## SEC24C, SEC24 homolog C, COPII coat complex component in Sus scrofa

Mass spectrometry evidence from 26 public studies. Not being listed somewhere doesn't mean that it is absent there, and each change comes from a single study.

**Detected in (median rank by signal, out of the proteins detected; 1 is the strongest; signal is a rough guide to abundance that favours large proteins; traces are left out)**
oocytes; no. 99 of 1700 (1 study)
pituitary gland; no. 710 of 6400 (1 study)
pancreas; no. 780 of 6500 (2 studies, 680 to 870)
IPEC-J2 cells; no. 440 of 2000 (1 study)
pancreatic ductal organoids; no. 940 of 8300 (1 study)
IPEC-J2 cells (Sus scrofa with Salmonella enterica); no. 550 of 2100 (1 study)
jejunum; no. 830 of 3500 (1 study)
endometrium; no. 1000 of 5100 (1 study)
kidney; no. 950 of 3300 (1 study)
liver; no. 1000 of 3700 (2 studies, 940 to 1100)
anterior pituitary cells; no. 1500 of 6400 (1 study)
caudate nucleus; no. 1500 of 5100 (1 study)
duodenum; no. 1200 of 3500 (1 study)
cerebral cortex; no. 1400 of 4600 (1 study)
jejunum; no. 780 of 1300 (1 study)
jejunum (Sus scrofa domesticus with Porcine epidemic diarrhea virus); no. 770 of 1300 (1 study)
longissimus dorsi muscle; no. 1500 of 5100 (1 study)
lung lower lobe; no. 1300 of 3200 (1 study)
left atrium; no. 1700 of 5200 (1 study)
lung; no. 1600 of 4200 (2 studies, 1500 to 1600)
lung upper lobe; no. 1300 of 2900 (1 study)
lung; no. 1700 of 4600 (1 study)
stomach pylorus; no. 1500 of 3000 (1 study)
distal colon; no. 1500 of 3200 (1 study)
cecum; no. 1600 of 3500 (1 study)
right atrium; no. 2000 of 5200 (1 study)
peripheral blood mononuclear cells; no. 1500 of 2800 (1 study)
right ventricle; no. 2100 of 5000 (1 study)
left ventricle; no. 2100 of 5000 (1 study)
granulosa cells; no. 1800 of 3700 (2 studies, 1600 to 2100)
ileum; no. 1800 of 3300 (1 study)
skeletal muscle; no. 1800 of 3000 (1 study)
airway leukocytes; no. 1700 of 2400 (1 study)
proximal colon; no. 2100 of 3500 (1 study)
heart left ventricle; no. 2300 of 3500 (1 study)

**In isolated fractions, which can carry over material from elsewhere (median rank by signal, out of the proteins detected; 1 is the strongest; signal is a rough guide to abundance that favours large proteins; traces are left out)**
gastric parietal cells, stimulation-associated vesicles; no. 600 of 2400 (1 study)
gastric parietal cells, tubulovesicles; no. 680 of 2400 (1 study)